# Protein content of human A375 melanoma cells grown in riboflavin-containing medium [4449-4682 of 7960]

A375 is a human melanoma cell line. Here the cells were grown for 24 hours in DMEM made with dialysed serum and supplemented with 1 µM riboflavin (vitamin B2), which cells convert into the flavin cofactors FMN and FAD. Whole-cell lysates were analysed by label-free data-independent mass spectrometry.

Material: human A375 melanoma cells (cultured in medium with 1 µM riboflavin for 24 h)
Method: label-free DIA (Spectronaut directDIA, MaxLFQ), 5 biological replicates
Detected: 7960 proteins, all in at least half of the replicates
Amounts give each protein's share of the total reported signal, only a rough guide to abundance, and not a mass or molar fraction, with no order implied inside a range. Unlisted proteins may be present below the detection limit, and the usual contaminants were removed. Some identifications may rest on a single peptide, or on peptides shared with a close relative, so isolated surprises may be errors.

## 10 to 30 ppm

| gene | accession | name |
| --- | --- | --- |
| ABHD13 | Q7L211 | Protein ABHD13 |
| ACAD11 | Q709F0 | Acyl-CoA dehydrogenase family member 11 |
| ACBD6 | Q9BR61 | Acyl-CoA-binding domain-containing protein 6 |
| ACOT13 | Q9NPJ3 | Acyl-coenzyme A thioesterase 13 |
| ACSF3 | Q4G176 | Malonate--CoA ligase ACSF3, mitochondrial |
| AHCYL2 | Q96HN2 | Adenosylhomocysteinase 3 |
| AKR1C2 | P52895 | Aldo-keto reductase family 1 member C2 |
| AMFR | Q9UKV5 | E3 ubiquitin-protein ligase AMFR |
| ANKEF1 | Q9NU02 | Ankyrin repeat and EF-hand domain-containing protein 1 |
| ANO6 | Q4KMQ2 | Anoctamin-6 |
| ARHGAP4 | P98171 | Rho GTPase-activating protein 4 |
| ARHGEF12 | Q9NZN5 | Rho guanine nucleotide exchange factor 12 |
| ARHGEF40 | Q8TER5 | Rho guanine nucleotide exchange factor 40 |
| ARL6IP4 | Q66PJ3 | ADP-ribosylation factor-like protein 6-interacting protein 4 |
| ARL6IP6 | Q8N6S5 | ADP-ribosylation factor-like protein 6-interacting protein 6 |
| ARMCX3 | Q9UH62 | Armadillo repeat-containing X-linked protein 3 |
| ARRB2 | P32121 | Beta-arrestin-2 |
| ARRDC1 | Q8N5I2 | Arrestin domain-containing protein 1 |
| BAIAP2L2 | Q6UXY1 | BAR/IMD domain-containing adapter protein 2-like 2 |
| BCS1L | Q9Y276 | Mitochondrial chaperone BCS1 |
| BIRC2 | Q13490 | Baculoviral IAP repeat-containing protein 2 |
| BRPF1 | P55201 | Peregrin |
| C2orf49 | Q9BVC5 | Ashwin |
| CASP2 | P42575 | Caspase-2 |
| CCS | O14618 | Copper chaperone for superoxide dismutase |
| CDC40 | O60508 | Pre-mRNA-processing factor 17 |
| CDC42BPB | Q9Y5S2 | Serine/threonine-protein kinase MRCK beta |
| CDCA7L | Q96GN5 | Cell division cycle-associated 7-like protein |
| CDH2 | P19022 | Cadherin-2 |
| CDK5RAP1 | Q96SZ6 | Mitochondrial tRNA methylthiotransferase CDK5RAP1 |
| CDK5RAP2 | Q96SN8 | CDK5 regulatory subunit-associated protein 2 |
| CDK5RAP3 | Q96JB5 | CDK5 regulatory subunit-associated protein 3 |
| CEP131 | Q9UPN4 | Centrosomal protein of 131 kDa |
| CETN2 | P41208 | Centrin-2 |
| CHCHD6 | Q9BRQ6 | MICOS complex subunit MIC25 |
| CHMP1B | Q7LBR1 | Charged multivesicular body protein 1b |
| CIAO3 | Q9H6Q4 | Cytosolic iron-sulfur assembly component 3 |
| CIZ1 | Q9ULV3 | Cip1-interacting zinc finger protein |
| CLK3 | P49761 | Dual specificity protein kinase CLK3 |
| CNOT7 | Q9UIV1 | CCR4-NOT transcription complex subunit 7 |
| COMMD1 | Q8N668 | COMM domain-containing protein 1 |
| COQ8A | Q8NI60 | Atypical kinase COQ8A, mitochondrial |
| COX6A1 | P12074 | Cytochrome c oxidase subunit 6A1, mitochondrial |
| CPSF4 | O95639 | Cleavage and polyadenylation specificity factor subunit 4 |
| CRBN | Q96SW2 | Protein cereblon |
| CRTC2 | Q53ET0 | CREB-regulated transcription coactivator 2 |
| DCAF8 | Q5TAQ9 | DDB1- and CUL4-associated factor 8 |
| DGUOK | Q16854 | Deoxyguanosine kinase, mitochondrial |
| DHRS11 | Q6UWP2 | Dehydrogenase/reductase SDR family member 11 |
| DIS3L2 | Q8IYB7 | DIS3-like exonuclease 2 |
| DPH6 | Q7L8W6 | Diphthine--ammonia ligase |
| DPP7 | Q9UHL4 | Dipeptidyl peptidase 2 |
| DPY19L1 | Q2PZI1 | Protein C-mannosyl-transferase DPY19L1 |
| DTWD2 | Q8NBA8 | tRNA-uridine aminocarboxypropyltransferase 2 |
| DUS2 | Q9NX74 | tRNA-dihydrouridine(20) synthase [NAD(P)+]-like |
| EEFSEC | P57772 | Selenocysteine-specific elongation factor |
| ERCC2 | P18074 | General transcription and DNA repair factor IIH helicase subunit XPD |
| ERF | P50548 | ETS domain-containing transcription factor ERF |
| ERMP1 | Q7Z2K6 | Endoplasmic reticulum metallopeptidase 1 |
| ERVK3-1 | B3KNS4 | Endogenous retrovirus group K3 member 1 |
| EXTL2 | Q9UBQ6 | Exostosin-like 2 |
| F8A1 | P23610 | 40-kDa huntingtin-associated protein |
| FADS1 | O60427 | Acyl-CoA (8-3)-desaturase |
| FAM135A | Q9P2D6 | Protein FAM135A |
| FBXO38 | Q6PIJ6 | F-box only protein 38 |
| FBXW9 | Q5XUX1 | F-box/WD repeat-containing protein 9 |
| FCF1 | Q9Y324 | rRNA-processing protein FCF1 homolog |
| FN3KRP | Q9HA64 | Ketosamine-3-kinase |
| FNBP1 | Q96RU3 | Formin-binding protein 1 |
| FSAF1 | Q8NDD1 | 40S small subunit processome assembly factor 1 |
| FUT8 | Q9BYC5 | Alpha-(1,6)-fucosyltransferase |
| GALNT14 | Q96FL9 | Polypeptide N-acetylgalactosaminyltransferase 14 |
| GFER | P55789 | FAD-linked sulfhydryl oxidase ALR |
| GNPDA2 | Q8TDQ7 | Glucosamine-6-phosphate deaminase 2 |
| GPR180 | Q86V85 | Integral membrane protein GPR180 |
| GPS2 | Q13227 | G protein pathway suppressor 2 |
| GTF2H4 | Q92759 | General transcription factor IIH subunit 4 |
| H1-0 | P07305 | Histone H1.0 |
| HAUS2 | Q9NVX0 | HAUS augmin-like complex subunit 2 |
| HERC2 | O95714 | E3 ubiquitin-protein ligase HERC2 |
| HLA-DQA1 | P01909 | HLA class II histocompatibility antigen, DQ alpha 1 chain |
| HOMER1 | Q86YM7 | Homer protein homolog 1 |
| HSD17B7 | P56937 | 3-keto-steroid reductase/17-beta-hydroxysteroid dehydrogenase 7 |
| INO80 | Q9ULG1 | Chromatin-remodeling ATPase INO80 |
| INTS9 | Q9NV88 | Integrator complex subunit 9 |
| ITPK1 | Q13572 | Inositol-tetrakisphosphate 1-kinase |
| IVNS1ABP | Q9Y6Y0 | Influenza virus NS1A-binding protein |
| JAM3 | Q9BX67 | Junctional adhesion molecule C |
| JMY | Q8N9B5 | Junction-mediating and -regulatory protein |
| KATNA1 | O75449 | Katanin p60 ATPase-containing subunit A1 |
| KCNN4 | O15554 | Intermediate conductance calcium-activated potassium channel protein 4 |
| KDM5C | P41229 | Lysine-specific demethylase 5C |
| KIDINS220 | Q9ULH0 | Kinase D-interacting substrate of 220 kDa |
| KIFC1 | Q9BW19 | Kinesin-like protein KIFC1 |
| KLHL42 | Q9P2K6 | Kelch-like protein 42 |
| L3HYPDH | Q96EM0 | Trans-3-hydroxy-L-proline dehydratase |
| LMF2 | Q9BU23 | Lipase maturation factor 2 |
| LPXN | O60711 | Leupaxin |
| MAP2K7 | O14733 | Dual specificity mitogen-activated protein kinase kinase 7 |
| MARVELD1 | Q9BSK0 | MARVEL domain-containing protein 1 |
| MB21D2 | Q8IYB1 | Nucleotidyltransferase MB21D2 |
| MND1 | Q9BWT6 | Meiotic nuclear division protein 1 homolog |
| MORC3 | Q14149 | MORC family CW-type zinc finger protein 3 |
| MRPL32 | Q9BYC8 | Large ribosomal subunit protein bL32m |
| MRPL33 | O75394 | Large ribosomal subunit protein bL33m |
| MRPL57 | Q9BQC6 | Large ribosomal subunit protein mL63 |
| MRPS10 | P82664 | Small ribosomal subunit protein uS10m |
| MRPS30 | Q9NP92 | Large ribosomal subunit protein mL65 |
| MRTFB | Q9ULH7 | Myocardin-related transcription factor B |
| MSRA | Q9UJ68 | Mitochondrial peptide methionine sulfoxide reductase |
| MTPAP | Q9NVV4 | Poly(A) RNA polymerase, mitochondrial |
| MTX3 | Q5HYI7 | Metaxin-3 |
| MVK | Q03426 | Mevalonate kinase |
| MYL6B | P14649 | Myosin light chain 6B |
| NDE1 | Q9NXR1 | Nuclear distribution protein nudE homolog 1 |
| NEK7 | Q8TDX7 | Serine/threonine-protein kinase Nek7 |
| NIPSNAP1 | Q9BPW8 | Protein NipSnap homolog 1 |
| NME3 | Q13232 | Nucleoside diphosphate kinase 3 |
| NME6 | O75414 | Nucleoside diphosphate kinase 6 |
| NSL1 | Q96IY1 | Kinetochore-associated protein NSL1 homolog |
| NSMCE1 | Q8WV22 | Non-structural maintenance of chromosomes element 1 homolog |
| NSUN6 | Q8TEA1 | tRNA (cytosine(72)-C(5))-methyltransferase NSUN6 |
| NUDT4B | A0A024RBG1 | Diphosphoinositol polyphosphate phosphohydrolase NUDT4B |
| NUP58 | Q9BVL2 | Nucleoporin p58/p45 |
| ORC1 | Q13415 | Origin recognition complex subunit 1 |
| OXSM | Q9NWU1 | 3-oxoacyl-[acyl-carrier-protein] synthase, mitochondrial |
| PARD3 | Q8TEW0 | Partitioning defective 3 homolog |
| PARP12 | Q9H0J9 | Protein mono-ADP-ribosyltransferase PARP12 |
| PBXIP1 | Q96AQ6 | Pre-B-cell leukemia transcription factor-interacting protein 1 |
| PCCA | P05165 | Propionyl-CoA carboxylase alpha chain, mitochondrial |
| PDLIM3 | Q53GG5 | PDZ and LIM domain protein 3 |
| PHF19 | Q5T6S3 | PHD finger protein 19 |
| PI4KB | Q9UBF8 | Phosphatidylinositol 4-kinase beta |
| PIK3R1 | P27986 | Phosphatidylinositol 3-kinase regulatory subunit alpha |
| PIP4K2A | P48426 | Phosphatidylinositol 5-phosphate 4-kinase type-2 alpha |
| PKMYT1 | Q99640 | Membrane-associated tyrosine- and threonine-specific cdc2-inhibitory kinase |
| PLEKHF2 | Q9H8W4 | Pleckstrin homology domain-containing family F member 2 |
| POMGNT1 | Q8WZA1 | Protein O-linked-mannose beta-1,2-N-acetylglucosaminyltransferase 1 |
| POU3F2 | P20265 | POU domain, class 3, transcription factor 2 |
| PPIC | P45877 | Peptidyl-prolyl cis-trans isomerase C |
| PPP1R12C | Q9BZL4 | Protein phosphatase 1 regulatory subunit 12C |
| PRKAB1 | Q9Y478 | 5'-AMP-activated protein kinase subunit beta-1 |
| PRKAR1B | P31321 | cAMP-dependent protein kinase type I-beta regulatory subunit |
| PRKD2 | Q9BZL6 | Serine/threonine-protein kinase D2 |
| PRMT7 | Q9NVM4 | Protein arginine N-methyltransferase 7 |
| PRP4K | Q13523 | Serine/threonine-protein kinase PRP4 homolog |
| PSAP | P07602 | Prosaposin |
| PTGR2 | Q8N8N7 | Prostaglandin reductase 2 |
| QSER1 | Q2KHR3 | Glutamine and serine-rich protein 1 |
| QSOX1 | O00391 | Sulfhydryl oxidase 1 |
| RAB24 | Q969Q5 | Ras-related protein Rab-24 |
| RAB38 | P57729 | Ras-related protein Rab-38 |
| RAB9A | P51151 | Ras-related protein Rab-9A |
| RAD51C | O43502 | DNA repair protein RAD51 homolog 3 |
| RBFOX2 | O43251 | RNA binding protein fox-1 homolog 2 |
| RBM45 | Q8IUH3 | RNA-binding protein 45 |
| RECQL5 | O94762 | ATP-dependent DNA helicase Q5 |
| REEP4 | Q9H6H4 | Receptor expression-enhancing protein 4 |
| RIMOC1 | A6NDU8 | RAB7A-interacting MON1-CCZ1 complex subunit 1 |
| RING1 | Q06587 | E3 ubiquitin-protein ligase RING1 |
| RNASEH2C | Q8TDP1 | Ribonuclease H2 subunit C |
| RPP40 | O75818 | Ribonuclease P protein subunit p40 |
| RRAS | P10301 | Ras-related protein R-Ras |
| RSF1 | Q96T23 | Remodeling and spacing factor 1 |
| RSRC1 | Q96IZ7 | Serine/Arginine-related protein 53 |
| RSRC2 | Q7L4I2 | Arginine/serine-rich coiled-coil protein 2 |
| SCO2 | O43819 | Protein SCO2 homolog, mitochondrial |
| SCRN2 | Q96FV2 | Secernin-2 |
| SELENOS | Q9BQE4 | Selenoprotein S |
| SERPINA3 | P01011 | Alpha-1-antichymotrypsin |
| SESN2 | P58004 | Sestrin-2 |
| SF3B5 | Q9BWJ5 | Splicing factor 3B subunit 5 |
| SGF29 | Q96ES7 | SAGA-associated factor 29 |
| SHPRH | Q149N8 | E3 ubiquitin-protein ligase SHPRH |
| SIN3B | O75182 | Paired amphipathic helix protein Sin3b |
| SIRT6 | Q8N6T7 | NAD-dependent protein deacylase sirtuin-6 |
| SLC25A25 | Q6KCM7 | Mitochondrial adenyl nucleotide antiporter SLC25A25 |
| SLC2A3 | P11169 | Solute carrier family 2, facilitated glucose transporter member 3 |
| SLC37A3 | Q8NCC5 | Sugar phosphate exchanger 3 |
| SMAD4 | Q13485 | Mothers against decapentaplegic homolog 4 |
| SMG7 | Q92540 | Nonsense-mediated mRNA decay factor SMG7 |
| SMURF2 | Q9HAU4 | E3 ubiquitin-protein ligase SMURF2 |
| SNAPC4 | Q5SXM2 | snRNA-activating protein complex subunit 4 |
| SPC25 | Q9HBM1 | Kinetochore protein Spc25 |
| SPNS1 | Q9H2V7 | Protein spinster homolog 1 |
| STAM2 | O75886 | Signal transducing adapter molecule 2 |
| STAMBPL1 | Q96FJ0 | AMSH-like protease |
| STARD7 | Q9NQZ5 | StAR-related lipid transfer protein 7, mitochondrial |
| STX12 | Q86Y82 | Syntaxin-12 |
| SYAP1 | Q96A49 | Synapse-associated protein 1 |
| SYNE3 | Q6ZMZ3 | Nesprin-3 |
| SYVN1 | Q86TM6 | E3 ubiquitin-protein ligase synoviolin |
| TAP1 | Q03518 | Antigen peptide transporter 1 |
| TBPL1 | P62380 | TATA box-binding protein-like 1 |
| TCF12 | Q99081 | Transcription factor 12 |
| TEAD1 | P28347 | Transcriptional enhancer factor TEF-1 |
| TERF2IP | Q9NYB0 | Telomeric repeat-binding factor 2-interacting protein 1 |
| TFDP3 | Q5H9I0 | Transcription factor Dp family member 3 |
| THAP4 | Q8WY91 | Peroxynitrite isomerase THAP4 |
| TIMMDC1 | Q9NPL8 | Complex I assembly factor TIMMDC1, mitochondrial |
| TLE1 | Q04724 | Transducin-like enhancer protein 1 |
| TMA7 | Q9Y2S6 | Translation machinery-associated protein 7 |
| TMEM126B | Q8IUX1 | Complex I assembly factor TMEM126B, mitochondrial |
| TMEM185A/TMEM185B | Q8NFB2 | Transmembrane protein 185A |
| TMEM41A | Q96HV5 | Transmembrane protein 41A |
| TMEM63A | O94886 | Mechanosensitive cation channel TMEM63A |
| TOMM7 | Q9P0U1 | Mitochondrial import receptor subunit TOM7 homolog |
| TPRN | Q4KMQ1 | Taperin |
| TRAPPC11 | Q7Z392 | Trafficking protein particle complex subunit 11 |
| TRAPPC2/TRAPPC2B | P0DI81 | Trafficking protein particle complex subunit 2 |
| TRIM4 | Q9C037 | E3 ubiquitin-protein ligase TRIM4 |
| TRIM56 | Q9BRZ2 | E3 ubiquitin-protein ligase TRIM56 |
| TRIT1 | Q9H3H1 | tRNA dimethylallyltransferase |
| TSEN2 | Q8NCE0 | tRNA-splicing endonuclease subunit Sen2 |
| TTC19 | Q6DKK2 | Tetratricopeptide repeat protein 19, mitochondrial |
| TTC5 | Q8N0Z6 | Tetratricopeptide repeat protein 5 |
| TYW3 | Q6IPR3 | tRNA wybutosine-synthesizing protein 3 homolog |
| UAP1L1 | Q3KQV9 | UDP-N-acetylhexosamine pyrophosphorylase-like protein 1 |
| UBE2E3 | Q969T4 | Ubiquitin-conjugating enzyme E2 E3 |
| UBQLN2 | Q9UHD9 | Ubiquilin-2 |
| UBXN7 | O94888 | UBX domain-containing protein 7 |
| UCHL3 | P15374 | Ubiquitin carboxyl-terminal hydrolase isozyme L3 |
| USP36 | Q9P275 | Ubiquitin carboxyl-terminal hydrolase 36 |
| UXS1 | Q8NBZ7 | UDP-glucuronic acid decarboxylase 1 |
| VIPAS39 | Q9H9C1 | Spermatogenesis-defective protein 39 homolog |
| VPS26C | O14972 | Vacuolar protein sorting-associated protein 26C |
| VPS28 | Q9UK41 | Vacuolar protein sorting-associated protein 28 homolog |
| WDR24 | Q96S15 | GATOR2 complex protein WDR24 |
| WIPI2 | Q9Y4P8 | WD repeat domain phosphoinositide-interacting protein 2 |
| WRAP53 | Q9BUR4 | Telomerase Cajal body protein 1 |
| ZC3H7A | Q8IWR0 | Zinc finger CCCH domain-containing protein 7A |
| ZCCHC9 | Q8N567 | Zinc finger CCHC domain-containing protein 9 |
| ZMYM4 | Q5VZL5 | Zinc finger MYM-type protein 4 |
| ZNF581 | Q9P0T4 | Zinc finger protein 581 |